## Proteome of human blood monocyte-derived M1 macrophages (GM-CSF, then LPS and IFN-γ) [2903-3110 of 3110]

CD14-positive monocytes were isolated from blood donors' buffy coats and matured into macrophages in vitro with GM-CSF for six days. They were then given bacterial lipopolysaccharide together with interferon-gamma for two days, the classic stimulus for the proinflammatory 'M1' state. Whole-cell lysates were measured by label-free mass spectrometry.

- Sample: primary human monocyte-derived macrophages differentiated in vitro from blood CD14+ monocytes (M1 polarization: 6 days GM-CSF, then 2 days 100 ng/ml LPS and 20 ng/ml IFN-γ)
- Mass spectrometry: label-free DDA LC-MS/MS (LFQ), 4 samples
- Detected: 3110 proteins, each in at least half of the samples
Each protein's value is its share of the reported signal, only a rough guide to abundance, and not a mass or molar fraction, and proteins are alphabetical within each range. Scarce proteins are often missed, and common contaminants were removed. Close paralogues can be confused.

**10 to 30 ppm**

| gene | protein |
| --- | --- |
| ASL | Argininosuccinate lyase |
| CASP8 | Caspase-8 |
| CEP170 | Centrosomal protein of 170 kDa |
| CHCHD4 | Mitochondrial intermembrane space import and assembly protein 40 |
| DBR1 | Lariat debranching enzyme |
| DNMT1 | DNA (cytosine-5)-methyltransferase 1 |
| DOK1 | Docking protein 1 |
| EXOC7 | Exocyst complex component 7 |
| EXOC8 | Exocyst complex component 8 |
| FAM136A | Protein FAM136A |
| GATD1 | Glutamine amidotransferase-like class 1 domain-containing protein 1 |
| GPR107 | Protein GPR107 |
| IL1B | Interleukin-1 beta |
| IL2RA | Interleukin-2 receptor subunit alpha |
| IL3RA | Interleukin-3 receptor subunit alpha |
| MRPL16 | Large ribosomal subunit protein uL16m |
| MRPS18B | Small ribosomal subunit protein mS40 |
| PIK3R1 | Phosphatidylinositol 3-kinase regulatory subunit alpha |
| PLA2G7 | Platelet-activating factor acetylhydrolase |
| QRICH1 | Transcriptional regulator QRICH1 |
| RIPK1 | Receptor-interacting serine/threonine-protein kinase 1 |
| SIAE | Sialate O-acetylesterase |
| STRN4 | Striatin-4 |
| TTC1 | Tetratricopeptide repeat protein 1 |
| USP4 | Ubiquitin carboxyl-terminal hydrolase 4 |
| XPOT | Exportin-T |

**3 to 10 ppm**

| gene name | description |
| --- | --- |
| ABCB7 | Iron-sulfur clusters transporter ABCB7, mitochondrial |
| ACY1 | Aminoacylase-1 |
| ADA2 | Adenosine deaminase 2 |
| ADAM19 | Disintegrin and metalloproteinase domain-containing protein 19 |
| ADCY7 | Adenylate cyclase type 7 |
| ADGRE2 | Adhesion G protein-coupled receptor E2 |
| ADPRH | ADP-ribosylhydrolase ARH1 |
| AGL | Glycogen debranching enzyme |
| ALDH18A1 | Delta-1-pyrroline-5-carboxylate synthase |
| ALDH1A2 | Retinal dehydrogenase 2 |
| ALG11 | GDP-Man:Man(3)GlcNAc(2)-PP-Dol alpha-1,2-mannosyltransferase |
| AP1G2 | AP-1 complex subunit gamma-like 2 |
| ARAP2 | Arf-GAP with Rho-GAP domain, ANK repeat and PH domain-containing protein 2 |
| ARFGAP3 | ADP-ribosylation factor GTPase-activating protein 3 |
| ARHGAP31 | Rho GTPase-activating protein 31 |
| ARL15 | ADP-ribosylation factor-like protein 15 |
| ARL3 | ADP-ribosylation factor-like protein 3 |
| ARPC1A | Actin-related protein 2/3 complex subunit 1A |
| ARSB | Arylsulfatase B |
| ASMTL | Probable bifunctional dTTP/UTP pyrophosphatase/methyltransferase protein |
| BECN1 | Beclin-1 |
| BROX | BRO1 domain-containing protein BROX |
| BUD31 | Protein BUD31 homolog |
| C3orf38 | Uncharacterized protein C3orf38 |
| CASP10 | Caspase-10 |
| CC2D1A | Coiled-coil and C2 domain-containing protein 1A |
| CCDC6 | Coiled-coil domain-containing protein 6 |
| CCL22 | C-C motif chemokine 22 |
| CCPG1 | Cell cycle progression protein 1 |
| CD200R1 | Cell surface glycoprotein CD200 receptor 1 |
| CD70 | CD70 antigen |
| CEPT1 | Choline/ethanolaminephosphotransferase 1 |
| CHMP3 | Charged multivesicular body protein 3 |
| CHUK | Inhibitor of nuclear factor kappa-B kinase subunit alpha |
| CLYBL | Citramalyl-CoA lyase, mitochondrial |
| CMC1 | COX assembly mitochondrial protein homolog |
| CMKLR1 | Chemerin-like receptor 1 |
| CNOT9 | CCR4-NOT transcription complex subunit 9 |
| COG2 | Conserved oligomeric Golgi complex subunit 2 |
| COMMD4 | COMM domain-containing protein 4 |
| COPS7A | COP9 signalosome complex subunit 7a |
| COQ7 | NADPH-dependent 3-demethoxyubiquinone 3-hydroxylase, mitochondrial |
| CTDP1 | RNA polymerase II subunit A C-terminal domain phosphatase |
| CYTH1 | Cytohesin-1 |
| DEF6 | Differentially expressed in FDCP 6 homolog |
| DENND3 | DENN domain-containing protein 3 |
| DENND4C | DENN domain-containing protein 4C |
| DHODH | Dihydroorotate dehydrogenase (quinone), mitochondrial |
| DRG2 | Developmentally-regulated GTP-binding protein 2 |
| DTNBP1 | Dysbindin |
| EBNA1BP2 | Probable rRNA-processing protein EBP2 |
| EXOC5 | Exocyst complex component 5 |
| FAM20A | Pseudokinase FAM20A |
| FCHO2 | F-BAR domain only protein 2 |
| FCN1 | Ficolin-1 |
| FMR1 | Fragile X messenger ribonucleoprotein 1 |
| FN3KRP | Ketosamine-3-kinase |
| FPR3 | N-formyl peptide receptor 3 |
| FUCA1 | Tissue alpha-L-fucosidase |
| FUCA2 | Plasma alpha-L-fucosidase |
| GALK2 | N-acetylgalactosamine kinase |
| GALNT6 | Polypeptide N-acetylgalactosaminyltransferase 6 |
| GATAD2A | Transcriptional repressor p66-alpha |
| GCC2 | GRIP and coiled-coil domain-containing protein 2 |
| GIGYF2 | GRB10-interacting GYF protein 2 |
| GNA15 | Guanine nucleotide-binding protein subunit alpha-15 |
| GNL1 | Guanine nucleotide-binding protein-like 1 |
| GNPAT | Dihydroxyacetone phosphate acyltransferase |
| GOLM2 | Protein GOLM2 |
| GPT | Alanine aminotransferase 1 |
| GTF2F1 | General transcription factor IIF subunit 1 |
| HIDE1 | Protein HIDE1 |
| IK | Protein Red |
| INTS3 | Integrator complex subunit 3 |
| KIFBP | KIF-binding protein |
| L2HGDH | L-2-hydroxyglutarate dehydrogenase, mitochondrial |
| LRRC40 | Leucine-rich repeat-containing protein 40 |
| LRRFIP2 | Leucine-rich repeat flightless-interacting protein 2 |
| MRPL17 | Large ribosomal subunit protein bL17m |
| MRPL3 | Large ribosomal subunit protein uL3m |
| MRPS15 | Small ribosomal subunit protein uS15m |
| MRTFA | Myocardin-related transcription factor A |
| MT-ND4 | NADH-ubiquinone oxidoreductase chain 4 |
| MYCBP | c-Myc-binding protein |
| MYG1 | MYG1 exonuclease |
| MYO1B | Unconventional myosin-Ib |
| NAGLU | Alpha-N-acetylglucosaminidase |
| NEMF | Ribosome quality control complex subunit NEMF |
| NPL | N-acetylneuraminate lyase |
| NT5C | 5'(3')-deoxyribonucleotidase, cytosolic type |
| NUDCD1 | NudC domain-containing protein 1 |
| NUP214 | Nuclear pore complex protein Nup214 |
| NUP35 | Nucleoporin NUP35 |
| OPA3 | Optic atrophy 3 protein |
| OSBPL3 | Oxysterol-binding protein-related protein 3 |
| OTULIN | Ubiquitin thioesterase otulin |
| P3H1 | Prolyl 3-hydroxylase 1 |
| PAG1 | Phosphoprotein associated with glycosphingolipid-enriched microdomains 1 |
| PCCA | Propionyl-CoA carboxylase alpha chain, mitochondrial |
| PCYT2 | Ethanolamine-phosphate cytidylyltransferase |
| PDE4DIP | Myomegalin |
| PDPR | Pyruvate dehydrogenase phosphatase regulatory subunit, mitochondrial |
| PES1 | Pescadillo homolog |
| PHIP | PH-interacting protein |
| POGLUT1 | Protein O-glucosyltransferase 1 |
| POP1 | Ribonucleases P/MRP protein subunit POP1 |
| PPIP5K2 | Inositol hexakisphosphate and diphosphoinositol-pentakisphosphate kinase 2 |
| PPP1R10 | Serine/threonine-protein phosphatase 1 regulatory subunit 10 |
| PPP1R8 | Nuclear inhibitor of protein phosphatase 1 |
| PPP3CB | Serine/threonine-protein phosphatase 2B catalytic subunit beta isoform |
| PPP4R3A | Serine/threonine-protein phosphatase 4 regulatory subunit 3A |
| PPP5C | Serine/threonine-protein phosphatase 5 |
| PQBP1 | Polyglutamine-binding protein 1 |
| PRKCB | Protein kinase C beta type |
| PRTN3 | Myeloblastin |
| RAB22A | Ras-related protein Rab-22A |
| RANBP3 | Ran-binding protein 3 |
| RAPGEF1 | Rap guanine nucleotide exchange factor 1 |
| RBM28 | RNA-binding protein 28 |
| REPS1 | RalBP1-associated Eps domain-containing protein 1 |
| RGS10 | Regulator of G-protein signaling 10 |
| RIC8A | Chaperone Ric-8A |
| RNASET2 | Ribonuclease T2 |
| RRM2B | Ribonucleoside-diphosphate reductase subunit M2 B |
| RUNX3 | Runt-related transcription factor 3 |
| SAFB2 | Scaffold attachment factor B2 |
| SCO2 | Protein SCO2 homolog, mitochondrial |
| SCYL2 | SCY1-like protein 2 |
| SELENOS | Selenoprotein S |
| SEPTIN10 | Septin-10 |
| SH3PXD2B | SH3 and PX domain-containing protein 2B |
| SIRT2 | NAD-dependent protein deacetylase sirtuin-2 |
| SKIC8 | Superkiller complex protein 8 |
| SLC25A22 | Mitochondrial glutamate carrier 1 |
| SLC30A5 | Proton-coupled zinc antiporter SLC30A5 |
| SLC35B2 | Adenosine 3'-phospho 5'-phosphosulfate transporter 1 |
| SLC4A1AP | Kanadaptin |
| SLC6A6 | Sodium- and chloride-dependent taurine transporter |
| SLTM | SAFB-like transcription modulator |
| SMAP1 | Stromal membrane-associated protein 1 |
| SMIM7 | Small integral membrane protein 7 |
| SMNDC1 | Survival of motor neuron-related-splicing factor 30 |
| SNX18 | Sorting nexin-18 |
| SNX4 | Sorting nexin-4 |
| STAM2 | Signal transducing adapter molecule 2 |
| STAMBP | STAM-binding protein |
| STAT5B | Signal transducer and activator of transcription 5B |
| STEAP3 | Metalloreductase STEAP3 |
| STK11IP | Serine/threonine-protein kinase 11-interacting protein |
| STMN1 | Stathmin |
| TBC1D22A | TBC1 domain family member 22A |
| TBC1D2B | TBC1 domain family member 2B |
| TBCD | Tubulin-specific chaperone D |
| TBRG4 | FAST kinase domain-containing protein 4 |
| TGOLN2 | Trans-Golgi network integral membrane protein 2 |
| THOP1 | Thimet oligopeptidase |
| TIMM23/TIMM23B | Mitochondrial import inner membrane translocase subunit Tim23 |
| TMEM63A | Mechanosensitive cation channel TMEM63A |
| TRAPPC10 | Trafficking protein particle complex subunit 10 |
| UBTD1 | Ubiquitin domain-containing protein 1 |
| UNC13D | Protein unc-13 homolog D |
| UROD | Uroporphyrinogen decarboxylase |
| USP24 | Ubiquitin carboxyl-terminal hydrolase 24 |
| USP8 | Ubiquitin carboxyl-terminal hydrolase 8 |
| VPS36 | Vacuolar protein-sorting-associated protein 36 |
| VPS51 | Vacuolar protein sorting-associated protein 51 homolog |
| WBP11 | WW domain-binding protein 11 |
| WDR33 | pre-mRNA 3' end processing protein WDR33 |
| WDR37 | WD repeat-containing protein 37 |
| YY1 | Transcriptional repressor protein YY1 |
| ZC3H11A/ZC3H11B | Zinc finger CCCH domain-containing protein 11A |
| ZNFX1 | NFX1-type zinc finger-containing protein 1 |
| ZZEF1 | Zinc finger ZZ-type and EF-hand domain-containing protein 1 |

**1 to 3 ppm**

| gene | name |
| --- | --- |
| ALOX15 | Polyunsaturated fatty acid lipoxygenase ALOX15 |
| ARID1A | AT-rich interactive domain-containing protein 1A |
| CTSG | Cathepsin G |
| GSTM3 | Glutathione S-transferase Mu 3 |
| KDM3B | Lysine-specific demethylase 3B |
| SCIN | Scinderin |
| SPTAN1 | Spectrin alpha chain, non-erythrocytic 1 |
| WDR81 | WD repeat-containing protein 81 |

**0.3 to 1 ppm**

| gene name | name |
| --- | --- |
| STAB1 | Stabilin-1 |